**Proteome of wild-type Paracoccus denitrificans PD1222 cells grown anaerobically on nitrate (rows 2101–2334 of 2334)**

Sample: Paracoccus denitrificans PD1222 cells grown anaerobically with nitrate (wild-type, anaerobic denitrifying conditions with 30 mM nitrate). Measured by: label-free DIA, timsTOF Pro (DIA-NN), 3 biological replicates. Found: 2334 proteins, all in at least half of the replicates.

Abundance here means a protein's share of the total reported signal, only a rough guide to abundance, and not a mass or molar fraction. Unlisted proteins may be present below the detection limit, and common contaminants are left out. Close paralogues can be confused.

gene_name	protein	abundance (ppm)	detected_in
Pden_3206	Transcriptional regulator, GntR family	12	3/3
Pden_1251	ABC transporter related protein	12	3/3
Pden_1561	Riboflavin biosynthesis protein RibD	12	2/3
lpxC	UDP-3-O-acyl-N-acetylglucosamine deacetylase	12	3/3
Pden_0287	Peptidase M24	12	3/3
Pden_0943	Bifunctional protein PutA	12	3/3
Pden_1829	TPR repeat-containing protein	12	3/3
Pden_3227	L-carnitine dehydratase/bile acid-inducible protein F	12	3/3
Pden_1745	Cytochrome B561	12	2/3
secY	Protein translocase subunit SecY	12	3/3
Pden_4265	Transcriptional regulator, GntR family	12	3/3
Pden_5118	NAD_binding_9 domain-containing protein	12	2/3
Pden_3103	Hydrogenase expression/formation protein	12	3/3
Pden_1594	Polyphosphate kinase	12	3/3
Pden_3661	MaoC domain protein dehydratase	12	3/3
Pden_3989	Ppx/GppA phosphatase	12	2/3
Pden_4019	Amino acid/amide ABC transporter membrane protein 2, HAAT family	12	3/3
selA	L-seryl-tRNA(Sec) selenium transferase	12	2/3
Pden_4961	Extracellular solute-binding protein, family 5	12	3/3
Pden_0188	Regulatory protein, IclR	12	3/3
Pden_3745	Uncharacterized protein	12	2/3
Pden_3479	Transcriptional regulator, IclR family	12	2/3
Pden_0018	GCN5-related N-acetyltransferase	12	3/3
ruvC	Crossover junction endodeoxyribonuclease RuvC	12	2/3
Pden_5107	Cytochrome ba3 quinol oxidase subunit 1 apoprotein	12	3/3
Pden_3190	AAA_28 domain-containing protein	11	3/3
Pden_0152	Conjugal transfer protein TrbJ	11	3/3
Pden_3176	PINc domain-containing protein	11	3/3
Pden_4949	DUF72 domain-containing protein	11	2/3
Pden_2379	Glyoxalase/bleomycin resistance protein/dioxygenase	11	3/3
Pden_4260	Guanine deaminase	11	3/3
fur	Ferric uptake regulation protein	11	3/3
mobA	Molybdenum cofactor guanylyltransferase	11	3/3
Pden_0331	Glyoxalase/bleomycin resistance protein/dioxygenase	11	2/3
Pden_4253	ATP:cob(I)alamin adenosyltransferase	11	3/3
Pden_2266	Transcriptional regulator, AsnC family	11	2/3
lpxK	Tetraacyldisaccharide 4'-kinase	11	3/3
Pden_4520	Glyoxalase/bleomycin resistance protein/dioxygenase	11	3/3
Pden_0713	L-carnitine dehydratase/bile acid-inducible protein F	11	2/3
Pden_0624	Ribosomal RNA small subunit methyltransferase E	11	2/3
Pden_2780	Electron transport protein SCO1/SenC	11	2/3
Pden_0072	CHAD domain containing protein	11	3/3
Pden_1620	Flagellin	11	2/3
Pden_0433	Beta-lactamase domain protein	11	3/3
Pden_4820	AMP-dependent synthetase and ligase	11	2/3
Pden_0242	Iron-containing alcohol dehydrogenase	11	3/3
Pden_4118	Transcriptional regulator, LysR family	11	2/3
Pden_2533	Precorrin-3B synthase	11	3/3
Pden_0573	DUF1989 domain-containing protein	11	2/3
Pden_4442	Carbohydrate ABC transporter substrate-binding protein, CUT1 family	11	2/3
Pden_2587	Nitrilase/cyanide hydratase and apolipoprotein N-acyltransferase	11	2/3
Pden_1728	CHAD domain containing protein	11	3/3
Pden_5057	Secretion protein HlyD family protein	11	2/3
Pden_0560	Hemolysin-type calcium-binding region	11	2/3
Pden_4258	Xanthine dehydrogenase, molybdenum binding subunit apoprotein / Xanthine oxidase	11	3/3
Pden_4749	Substrate-binding region of ABC-type glycine betaine transport system	11	3/3
Pden_4525	Transcriptional regulator, MarR family	11	3/3
Pden_3390	Uncharacterized protein	10	2/3
Pden_2443	Uncharacterized conserved protein UCP028301	10	2/3
Pden_3838	Methyltransferase	10	2/3
Pden_4616	Dihydropyrimidinase	10	2/3
Pden_2322	Transcriptional regulator, AsnC family	10	3/3
Pden_0054	Phenylacetate-CoA ligase, putative	10	3/3
Pden_0714	Butyryl-CoA dehydrogenase	10	3/3
Pden_1060	Glyceraldehyde-3-phosphate dehydrogenase, type I	9.8	2/3
Pden_0319	Divalent metal cation transporter	9.8	3/3
Pden_1311	Two component transcriptional regulator, winged helix family	9.8	3/3
Pden_3075	Uncharacterized protein UPF0065	9.6	3/3
Pden_1896	Choline dehydrogenase	9.6	2/3
Pden_2441	Serine/threonine protein kinase	9.5	2/3
Pden_5091	Acyl-CoA dehydrogenase domain protein	9.3	3/3
Pden_5086	3-hydroxyacyl-CoA dehydrogenase	9.3	2/3
Pden_0571	Lipoprotein	9.3	3/3
Pden_4035	Peptidoglycan glycosyltransferase	9.3	3/3
Pden_2909	AMP-dependent synthetase and ligase	9.3	2/3
Pden_4886	Glycine betaine/L-proline ABC transporter, ATPase subunit	9.3	2/3
Pden_0675	Amidohydrolase	9.2	3/3
Pden_2576	ABC transporter related protein	9.2	3/3
Pden_0447	Reverse transcriptase domain-containing protein	9.2	3/3
Pden_4710	Glucose-methanol-choline oxidoreductase	9.1	2/3
Pden_0224	Sigma54 specific transcriptional regulator, Fis family	9.1	2/3
Pden_4948	DUF2125 domain-containing protein	9.1	3/3
Pden_1957	Protein-tyrosine-phosphatase	9.1	3/3
Pden_4074	Transcriptional regulator, TetR family	9.1	2/3
Pden_2295	Glycosyl transferase, group 1	9.1	2/3
Pden_1812	PfkB domain protein	9	3/3
Pden_3359	GCN5-related N-acetyltransferase	9	2/3
xylB	Xylulose kinase	8.8	3/3
Pden_0173	Fumarylacetoacetate (FAA) hydrolase	8.8	2/3
Pden_3909	Lipid-A-disaccharide synthase	8.6	2/3
Pden_2617	Iron-containing alcohol dehydrogenase	8.6	2/3
Pden_4968	Haloacid dehalogenase, type II	8.5	2/3
Pden_2015	1-acyl-sn-glycerol-3-phosphate acyltransferase	8.5	2/3
Pden_4316	SURF1-like protein	8.5	3/3
Pden_5103	Poly-beta-hydroxybutyrate polymerase domain protein	8.4	2/3
Pden_4757	2-oxoisovalerate dehydrogenase subunit alpha	8.4	2/3
Pden_4629	Peptidase S9, prolyl oligopeptidase active site domain protein	8.4	2/3
Pden_4653	Transcriptional regulator, RpiR family	8.3	3/3
Pden_2556	Uroporphyrinogen III methylase	8.3	3/3
Pden_1546	ORF-3 family protein	8.3	2/3
Pden_0407	Glutathione S-transferase	8.3	3/3
Pden_2547	Short-chain dehydrogenase/reductase SDR	8.2	2/3
Pden_5119	NADPH-dependent FMN reductase	8.2	3/3
Pden_2779	Histidine kinase	8.1	3/3
Pden_4069	YjbQ family protein	8.1	2/3
Pden_5100	Esterase/lipase-like protein	8.1	2/3
Pden_3330	Transcriptional regulator, AraC family	8.1	2/3
Pden_3611	Uncharacterized protein	8.1	2/3
Pden_4411	L-carnitine dehydratase/bile acid-inducible protein F	8.1	3/3
Pden_1350	Transcriptional regulator, XRE family	8	3/3
recF	DNA replication and repair protein RecF	8	2/3
Pden_2911	HTH DNA binding domain-containing protein	7.9	3/3
Pden_0157	Transcriptional regulator, LysR family	7.9	2/3
Pden_3640	Glutathione S-transferase, N-terminal domain	7.9	2/3
Pden_0533	Sugar transferase	7.8	3/3
Pden_0047	Histidine kinase	7.8	3/3
Pden_4932	Short-chain dehydrogenase/reductase SDR	7.8	2/3
Pden_0448	Carbon-nitrogen hydrolase family protein	7.8	2/3
miaA	tRNA dimethylallyltransferase	7.8	2/3
Pden_0913	Homogentisate 1,2-dioxygenase	7.8	2/3
xseA	Exodeoxyribonuclease 7 large subunit	7.6	2/3
Pden_4380	Putative transcriptional regulator, GntR family	7.6	2/3
Pden_5063	Alcohol dehydrogenase, zinc-binding domain protein	7.5	3/3
Pden_3825	YHS domain-containing protein	7.5	2/3
Pden_2120	dTDP-4-dehydrorhamnose reductase	7.5	3/3
Pden_4352	5-oxoprolinase (ATP-hydrolyzing)	7.5	3/3
Pden_3139	Uncharacterized protein	7.4	2/3
Pden_3264	Aldehyde dehydrogenase	7.4	2/3
Pden_4928	Galactarate dehydratase	7.4	3/3
Pden_4763	Two component, sigma54 specific, transcriptional regulator, Fis family	7.4	2/3
Pden_0473	Hydantoinase B/oxoprolinase	7.4	2/3
plsY	Glycerol-3-phosphate acyltransferase	7.4	3/3
Pden_2134	Aminotransferase	7.4	3/3
Pden_3935	PAS domain-containing protein	7.4	2/3
Pden_4591	Rhodanese domain protein	7.3	2/3
Pden_1493	ABC transporter related protein	7.3	2/3
acpS	Holo-[acyl-carrier-protein] synthase	7.3	2/3
Pden_3952	Homocysteine S-methyltransferase	7.3	2/3
pqqC	Pyrroloquinoline-quinone synthase	7.2	2/3
Pden_3403	Two component transcriptional regulator, winged helix family	7.2	2/3
Pden_1121	Transcriptional regulator, TetR family	7.2	2/3
Pden_1235	ABC transporter related protein	7.2	2/3
Pden_0304	Transcriptional regulator, LysR family	7.1	3/3
Pden_2036	Type I secretion system ATPase	7.1	2/3
Pden_4571	NAD-dependent epimerase/dehydratase	7.1	2/3
Pden_5078	Transcriptional regulator, LacI family	7	2/3
recR	Recombination protein RecR	7	3/3
Pden_3488	Monooxygenase, FAD-binding protein	6.9	3/3
Pden_0721	Patatin	6.9	2/3
Pden_0387	Uncharacterized protein	6.9	3/3
Pden_0477	Transcriptional regulator, XRE family	6.8	2/3
Pden_5022	3-oxoadipyl-CoA thiolase	6.8	2/3
Pden_4665	2,5-dioxopentanoate dehydrogenase	6.7	2/3
Pden_3522	Periplasmic binding protein	6.7	3/3
Pden_1983	Uncharacterized protein	6.7	3/3
Pden_1402	2-amino-4-hydroxy-6-hydroxymethyldihydropteridine pyrophosphokinase	6.7	2/3
Pden_2087	ATP-binding protein	6.7	2/3
Pden_4744	Uncharacterized protein	6.7	2/3
Pden_0529	Ribosomal-protein-alanine acetyltransferase	6.6	2/3
Pden_2096	DUF721 domain-containing protein	6.5	3/3
Pden_2963	Histidine kinase	6.5	2/3
Pden_0048	AMP-dependent synthetase and ligase	6.4	2/3
Pden_0438	Type-4 uracil-DNA glycosylase	6.4	2/3
Pden_2802	Isocitrate lyase/phosphoenolpyruvate mutase family protein	6.3	3/3
Pden_3301	Efflux transporter, RND family, MFP subunit	6.2	3/3
Pden_2473	SIS domain-containing protein	6.2	2/3
Pden_1660	Two component transcriptional regulator, winged helix family	6.2	2/3
Pden_2200	L-threonine-O-3-phosphate decarboxylase	6.2	3/3
Pden_3896	DUF1523 family protein	6.1	2/3
Pden_0737	Glutathione-dependent formaldehyde-activating, GFA	6.1	2/3
Pden_0472	5-oxoprolinase (ATP-hydrolyzing)	6.1	2/3
Pden_3743	Uncharacterized protein	6	2/3
Pden_2947	Zinc ribbon domain-containing protein	6	2/3
Pden_0457	TnsA endonuclease N-terminal domain-containing protein	6	2/3
Pden_3977	Cytochrome c-type biogenesis protein CcmF	6	3/3
Pden_0815	Metallophosphoesterase	6	2/3
Pden_4392	Carbohydrate ABC transporter ATP-binding protein, CUT1 family	5.9	2/3
Pden_3050	Regulatory protein, IclR	5.8	2/3
Pden_4255	Molecular chaperone, DnaK	5.8	2/3
trmFO	Methylenetetrahydrofolate--tRNA-(uracil-5-)-methyltransferase TrmFO	5.7	3/3
Pden_1692	Creatinase	5.7	2/3
Pden_4818	Transcriptional regulator, IclR family	5.6	2/3
Pden_3542	Short-chain dehydrogenase/reductase SDR	5.6	2/3
Pden_0933	Nucleoside-binding protein	5.6	2/3
Pden_2811	UDP-sulfoquinovose synthase	5.6	2/3
Pden_3902	DUF58 domain-containing protein	5.4	2/3
Pden_3424	Dihydrodipicolinate synthetase	5.4	2/3
Pden_2516	Uncharacterized protein	5.4	2/3
napA	Periplasmic nitrate reductase	5.2	2/3
Pden_3347	Glyoxalase/bleomycin resistance protein/dioxygenase	5.2	2/3
Pden_2874	Methylated-DNA--protein-cysteine methyltransferase	5.2	2/3
Pden_0022	Amino acid ABC transporter substrate-binding protein, PAAT family	5.2	2/3
Pden_1035	Transcriptional regulator, LysR family	5.2	2/3
Pden_1759	Transcriptional regulator, AsnC family	5.2	2/3
Pden_3842	DUF3883 domain-containing protein	5.1	2/3
Pden_4593	Molybdopterin guanine dinucleotide-containing S/N-oxide reductase	5	2/3
Pden_1492	ABC transporter related protein	5	3/3
Pden_2085	WYL domain-containing protein	5	2/3
lspA	Lipoprotein signal peptidase	4.9	2/3
Pden_1365	Transcriptional regulator, XRE family	4.8	2/3
Pden_1090	Carbohydrate ABC transporter substrate-binding protein, CUT1 family	4.6	2/3
Pden_4092	Lipoprotein	4.5	2/3
Pden_0585	Peptidoglycan glycosyltransferase	4.5	2/3
Pden_2181	DUF1501 domain-containing protein	4.4	2/3
macB1	Macrolide export ATP-binding/permease protein MacB 1/2	4.4	2/3
Pden_4866	Malate/L-lactate dehydrogenase	4.3	2/3
Pden_2758	Uncharacterized protein	4.3	2/3
Pden_4983	Alpha/beta hydrolase fold protein	4.2	2/3
Pden_4383	Periplasmic binding protein	4.2	2/3
Pden_1788	Histidine kinase	4.2	2/3
Pden_4664	Shikimate dehydrogenase	4.1	2/3
Pden_2819	Signal transduction histidine kinase	4	2/3
Pden_3065	Plasmid stabilization system	4	2/3
Pden_4353	5-oxoprolinase (ATP-hydrolyzing)	3.9	2/3
Pden_4233	Respiratory nitrate reductase gamma subunit	3.7	2/3
Pden_4527	Transcriptional regulator, MarR family	3.7	2/3
Pden_3434	Amidase, hydantoinase/carbamoylase family	3.5	2/3
priA	Primosomal protein N'	3.4	2/3
Pden_0280	Hydroxyectoine ABC transporter ATP-binding protein / ectoine ABC transporter ATP-binding protein	3.4	2/3
Pden_2675	Secretion protein HlyD family protein	3.4	2/3
Pden_4328	Phosphate transport system permease protein PstA	3.3	2/3
Pden_4728	Transcriptional regulator, LysR family	3.2	2/3
Pden_2474	ATPase, BadF/BadG/BcrA/BcrD type	3.2	2/3
Pden_4931	Alcohol dehydrogenase, zinc-binding domain protein	3.1	2/3
Pden_1730	Uncharacterized protein	2.9	2/3
modC	Molybdenum import ATP-binding protein ModC	2.9	2/3
Pden_3133	NADPH-dependent FMN reductase	2.8	2/3
Pden_2543	DUF1636 domain-containing protein	2.8	2/3
Pden_5093	Endoribonuclease L-PSP	2.7	2/3
Pden_2358	Quinoprotein dehydrogenase-associated SoxYZ-like carrier	2.7	2/3
Pden_1190	Transcriptional regulator, LysR family	2.7	3/3
Pden_1226	Uncharacterized protein	2.2	2/3
Pden_4933	TIGR02444 family protein	1.9	2/3
Pden_3573	Transcriptional regulator, GntR family	0.69	2/3